## Bos taurus DNA damage inducible 1 homolog 2 (DDI2)

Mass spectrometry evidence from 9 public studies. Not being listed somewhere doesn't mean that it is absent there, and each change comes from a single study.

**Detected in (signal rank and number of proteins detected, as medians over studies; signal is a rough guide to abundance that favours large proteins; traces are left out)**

• MDBK cells | no. 930 of 3100 (1 study)
• MDBK cells (Bos taurus with Caprine alphaherpesvirus 1) | no. 1000 of 3100 (1 study)
• kidney | no. 1900 of 5200 (1 study)
• rumen epithelium | no. 1500 of 3000 (1 study)
• peripheral blood lymphocytes | no. 1200 of 1900 (1 study)
• granulosa cells | no. 1800 of 4100 (1 study)
• arcuate nucleus | no. 2100 of 4300 (1 study)
• testis | no. 2400 of 4400 (1 study)
• anterior pituitary | no. 2200 of 3800 (1 study)
• myoblasts | no. 2900 of 4800 (1 study)

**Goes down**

• primary bovine myoblast lines derived from skeletal muscle and expanded in culture; conventional differentiation medium vs undifferentiated myoblasts in myoblast medium: 1.8× (n=2)